**AIDA, Axin interactor, dorsalization associated in Equus caballus**

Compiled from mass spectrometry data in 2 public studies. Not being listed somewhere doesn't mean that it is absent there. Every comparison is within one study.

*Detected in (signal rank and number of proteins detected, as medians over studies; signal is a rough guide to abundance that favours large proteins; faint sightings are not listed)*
  superficial digital flexor tendon  #2000 of 4600 (1 study)
  common digital extensor tendon  #2100 of 3800 (1 study)
  deep digital flexor tendon  #2400 of 3900 (1 study)
  myofibroblasts  #2200 of 3200 (1 study)